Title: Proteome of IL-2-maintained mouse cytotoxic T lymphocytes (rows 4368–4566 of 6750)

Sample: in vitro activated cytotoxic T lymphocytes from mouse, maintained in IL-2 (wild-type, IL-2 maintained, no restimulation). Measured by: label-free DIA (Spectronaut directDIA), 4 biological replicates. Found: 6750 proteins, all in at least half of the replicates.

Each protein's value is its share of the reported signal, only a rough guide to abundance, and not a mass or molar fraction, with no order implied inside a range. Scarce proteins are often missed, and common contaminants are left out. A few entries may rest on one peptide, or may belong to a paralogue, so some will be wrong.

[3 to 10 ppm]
Gene name	Protein
Aagab	Alpha- and gamma-adaptin-binding protein p34
Aar2	Protein AAR2 homolog
Abcb1b	ATP-dependent translocase ABCB1
Acadsb	Short/branched chain specific acyl-CoA dehydrogenase, mitochondrial
Acot2	Acyl-coenzyme A thioesterase 2, mitochondrial
Agap3	Arf-GAP with GTPase, ANK repeat and PH domain-containing protein 3
Ahnak2	
Akap1	A-kinase anchor protein 1, mitochondrial
Antkmt	Adenine nucleotide translocase lysine N-methyltransferase
Arid5a	AT-rich interactive domain-containing protein 5A
Arl6ip6	ADP-ribosylation factor-like protein 6-interacting protein 6
Armt1	Damage-control phosphatase ARMT1
Asph	Aspartyl/asparaginyl beta-hydroxylase
B4galt1	Beta-1,4-galactosyltransferase 1
Bcl2l13	Bcl-2-like protein 13
Bloc1s6	Biogenesis of lysosome-related organelles complex 1 subunit 6
Bpnt2	Golgi-resident adenosine 3',5'-bisphosphate 3'-phosphatase
Brat1	Integrator complex assembly factor BRAT1
Bud13	BUD13 homolog
Cabin1	Calcineurin-binding protein cabin-1
Casp7	Caspase-7
Castor1	Cytosolic arginine sensor for mTORC1 subunit 1
Cbll1	E3 ubiquitin-protein ligase Hakai
Ccdc50	Coiled-coil domain-containing protein 50
Ccdc69	Coiled-coil domain-containing protein 69
Ccnl1	Cyclin-L1
Ccny	Cyclin-Y
Cdk2ap1	Cyclin-dependent kinase 2-associated protein 1
Chmp1b1	Charged multivesicular body protein 1B1
Chmp7	Charged multivesicular body protein 7
Cisd3	CDGSH iron-sulfur domain-containing protein 3, mitochondrial
Cmc2	COX assembly mitochondrial protein 2 homolog
Commd10	COMM domain-containing protein 10
Commd5	COMM domain-containing protein 5
Commd8	COMM domain-containing protein 8
Commd9	COMM domain-containing protein 9
Coq3	Ubiquinone biosynthesis O-methyltransferase, mitochondrial
Coq9	Ubiquinone biosynthesis protein COQ9, mitochondrial
Cox7c	Cytochrome c oxidase subunit 7C, mitochondrial
Cux1	Homeobox protein cut-like 1
Dap	Death-associated protein 1
Dcakd	Dephospho-CoA kinase domain-containing protein
Dctpp1	dCTP pyrophosphatase 1
Derl2	Derlin-2
Dguok	Deoxyguanosine kinase, mitochondrial
Dhdh	Trans-1,2-dihydrobenzene-1,2-diol dehydrogenase
Dhx58	ATP-dependent RNA helicase DHX58
Dnajc24	DnaJ homolog subfamily C member 24
Dpcd	Protein DPCD
Dyrk1a	Dual specificity tyrosine-phosphorylation-regulated kinase 1A
Elapor1	Endosome/lysosome-associated apoptosis and autophagy regulator 1
Elf2	ETS-related transcription factor Elf-2
Elf4	ETS-related transcription factor Elf-4
Emc6	ER membrane protein complex subunit 6
Enpp4	Bis(5'-adenosyl)-triphosphatase enpp4
Epm2aip1	EPM2A-interacting protein 1
Ergic3	Endoplasmic reticulum-Golgi intermediate compartment protein 3
Ero1b	ERO1-like protein beta
Etv6	Transcription factor ETV6
Eurl	Protein EURL homolog
Exoc6	Exocyst complex component 6
F8a1	40-kDa huntingtin-associated protein
Fbxl8	F-box/LRR-repeat protein 8
Fbxo28	F-box only protein 28
Fundc2	FUN14 domain-containing protein 2
Gba2	Non-lysosomal glucosylceramidase
Gcc2	GRIP and coiled-coil domain-containing protein 2
Gde1	Glycerophosphodiester phosphodiesterase 1
Gng12	Guanine nucleotide-binding protein G(I)/G(S)/G(O) subunit gamma-12
Gramd1b	Protein Aster-B
H3-5/H3-3a	Histone H3.3C
Ikbke	Inhibitor of nuclear factor kappa-B kinase subunit epsilon
Irak4	Interleukin-1 receptor-associated kinase 4
Kdm4b	Lysine-specific demethylase 4B
Kdm4c	Lysine-specific demethylase 4C
Kdm5a	Lysine-specific demethylase 5A
Kdm6a	Lysine-specific demethylase 6A
Kdm6b	Lysine-specific demethylase 6B
Kif20b	Kinesin-like protein KIF20B
Klc2	Kinesin light chain 2
Lage3	EKC/KEOPS complex subunit Lage3
Lama2	Laminin subunit alpha-2
Lemd2	LEM domain-containing protein 2
Lias	Lipoyl synthase, mitochondrial
Lipa	Lysosomal acid lipase/cholesteryl ester hydrolase
Lsm5	U6 snRNA-associated Sm-like protein LSm5
Macroh2a2	Core histone macro-H2A.2
Maged2	Melanoma-associated antigen D1
Map3k7	Mitogen-activated protein kinase kinase kinase 7
Mapk6	Mitogen-activated protein kinase 6
Mau2	MAU2 chromatid cohesion factor homolog
Mcat	Malonyl-CoA-acyl carrier protein transacylase, mitochondrial
Meaf6	Chromatin modification-related protein MEAF6
Med11	Mediator of RNA polymerase II transcription subunit 11
Mlycd	Malonyl-CoA decarboxylase, mitochondrial
Mmut	Methylmalonyl-CoA mutase, mitochondrial
Mphosph6	M-phase phosphoprotein 6
Mrpl32	Large ribosomal subunit protein bL32m
Mrps25	Small ribosomal subunit protein mS25
Mtco1	Cytochrome c oxidase subunit 1
Mthfs	5-formyltetrahydrofolate cyclo-ligase
Mvk	Mevalonate kinase
Nadk	NAD kinase
Nanp	N-acylneuraminate-9-phosphatase
Ncf1	Neutrophil cytosol factor 1
Ndfip1	NEDD4 family-interacting protein 1
Ndufa3	NADH dehydrogenase [ubiquinone] 1 alpha subcomplex subunit 3
Nfkbid	NF-kappa-B inhibitor delta
Nol12	Nucleolar protein 12
Nsmce2	E3 SUMO-protein ligase NSE2
Nsmce4a	Non-structural maintenance of chromosomes element 4
Pdp2	[Pyruvate dehydrogenase [acetyl-transferring]]-phosphatase 2, mitochondrial
Pex1	Peroxisomal ATPase PEX1
Pex3	Peroxisomal biogenesis factor 3
Pgghg	Protein-glucosylgalactosylhydroxylysine glucosidase
Pias1	E3 SUMO-protein ligase PIAS1
Pim1	Serine/threonine-protein kinase pim-1
Pip4k2b	Phosphatidylinositol 5-phosphate 4-kinase type-2 beta
Pmm1	Phosphomannomutase 1
Pole4	DNA polymerase epsilon subunit 4
Polr3c	DNA-directed RNA polymerase III subunit RPC3
Pop4	Ribonuclease P protein subunit p29
Ppcs	Phosphopantothenate--cysteine ligase
Ppp1r11	E3 ubiquitin-protein ligase PPP1R11
Ppp2cb	Serine/threonine-protein phosphatase 2A catalytic subunit beta isoform
Prr11	Proline-rich protein 11
Psen1	Presenilin-1
Ptpre	Receptor-type tyrosine-protein phosphatase epsilon
Ptrhd1	Putative peptidyl-tRNA hydrolase PTRHD1
Qsox2	Sulfhydryl oxidase 2
R3hdm1	R3H domain containing 1
Rad51	DNA repair protein RAD51 homolog 1
Relch	RAB11-binding protein RELCH
Retreg3	Reticulophagy regulator 3
Rida	2-iminobutanoate/2-iminopropanoate deaminase
Rilpl2	RILP-like protein 2
Rmc1	Regulator of MON1-CCZ1 complex
Rnf2	E3 ubiquitin-protein ligase RING2
Rsrc2	Arginine/serine-rich coiled-coil protein 2
Sass6	Spindle assembly abnormal protein 6 homolog
Scarb1	Scavenger receptor class B member 1
Selenoi	Ethanolaminephosphotransferase 1
Serf2	Small EDRK-rich factor 2
Serpinb5	Serpin B5
Sgo1	Shugoshin 1
Slu7	Pre-mRNA-splicing factor SLU7
Smap1	Stromal membrane-associated protein 1
Smg7	Nonsense-mediated mRNA decay factor SMG7
Smn1	Survival motor neuron protein
Snap47	Synaptosomal-associated protein 47
Snrnp27	U4/U6.U5 small nuclear ribonucleoprotein 27 kDa protein
Sntb2	Beta-2-syntrophin
Sp3	Transcription factor Sp3
Sphk2	Sphingosine kinase 2
Stau1	Double-stranded RNA-binding protein Staufen homolog 1
Stx18	Syntaxin-18
Sumf2	Inactive C-alpha-formylglycine-generating enzyme 2
Surf1	Surfeit locus protein 1
Sytl1	Synaptotagmin-like protein 1
Taf5	Transcription initiation factor TFIID subunit 5
Tasor	Protein TASOR
Tbc1d17	TBC1 domain family member 17
Tgs1	Trimethylguanosine synthase
Timm29	Mitochondrial import inner membrane translocase subunit Tim29
Timmdc1	Complex I assembly factor TIMMDC1, mitochondrial
Tmc5	Transmembrane channel-like protein 5
Tmem126a	Transmembrane protein 126A
Tmem87a	Transmembrane protein 87A
Tmlhe	Trimethyllysine dioxygenase, mitochondrial
Tnfaip3	Tumor necrosis factor alpha-induced protein 3
Tor1b	Torsin-1B
Ttc7a	Tetratricopeptide repeat protein 7A
Ttc9c	Tetratricopeptide repeat protein 9C
Ttf1	Transcription termination factor 1
Ube2d2b	Ubiquitin-conjugating enzyme E2 D2B
Ubp1	Upstream-binding protein 1
Uckl1	Uridine-cytidine kinase-like 1
Ugcg	Ceramide glucosyltransferase
Uimc1	BRCA1-A complex subunit RAP80
Unc119	Protein unc-119 homolog A
Usf1	Upstream stimulatory factor 1
Utp23	rRNA-processing protein UTP23 homolog
Vcpkmt	Protein N-lysine methyltransferase METTL21D
Vipas39	Spermatogenesis-defective protein 39 homolog
Vps4a	Vacuolar protein sorting-associated protein 4A
Vps72	Vacuolar protein sorting-associated protein 72 homolog
Vti1a	Vesicle transport through interaction with t-SNAREs homolog 1A
Vwa8	von Willebrand factor A domain-containing protein 8
Wdr45b	WD repeat domain phosphoinositide-interacting protein 3
Whr1	Winged helix repair factor 1
Xpnpep3	Xaa-Pro aminopeptidase 3
Ythdc1	YTH domain-containing protein 1
Zbtb7a	Zinc finger and BTB domain-containing protein 7A
Zdhhc13	Palmitoyltransferase ZDHHC13
Zfand2b	AN1-type zinc finger protein 2B
Znf22	Zinc finger protein 22
Znf280c	Zinc finger protein 280C
Znf654	Zinc finger protein 654
Znrd2	Protein ZNRD2